Saccharomyces cerevisiae SIF2 (SIR4-interacting protein SIF2)

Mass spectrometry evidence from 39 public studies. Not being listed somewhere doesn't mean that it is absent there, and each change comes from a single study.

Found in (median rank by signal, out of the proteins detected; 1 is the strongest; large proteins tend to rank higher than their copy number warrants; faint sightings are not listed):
cultured cells: no. 2100 of 3600 (33 studies, middle half 1900 to 2200)
colonies: no. 1700 of 2500 (1 study)

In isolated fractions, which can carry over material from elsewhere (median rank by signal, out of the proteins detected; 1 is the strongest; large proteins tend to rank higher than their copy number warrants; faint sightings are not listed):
cultured cells, chromatin: no. 980 of 4600 (1 study)

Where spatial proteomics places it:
nucleus: yeast cells

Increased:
Saccharomyces cerevisiae P1 strain colonies grown 4 days on GMA medium; psr1 psr2 double deletion vs wild type: 1.5-fold (n=3)
Saccharomyces cerevisiae chemostat cultures at dilution rate 0.2 per hour; nitrogen limitation (C/N 30) vs carbon limitation: 1.3-fold (n=2)
Saccharomyces cerevisiae chemostat cultures at dilution rate 0.2 per hour; nitrogen limitation (C/N 50) vs carbon limitation: 1.6-fold (n=2)

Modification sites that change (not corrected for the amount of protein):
S137 phosphorylation (P38262): Saccharomyces cerevisiae BY4741 cells; starvation vs exponential growth: 7.1-fold higher (n=2)
S140 phosphorylation (P38262): Saccharomyces cerevisiae cells grown in SD medium; 8 days of starvation vs exponential growth, both untreated: quantified only in day 8 untreated (n=3)
T135 phosphorylation (P38262): Saccharomyces cerevisiae BY4741 cells; starvation vs exponential growth: quantified only in Exponential (n=2)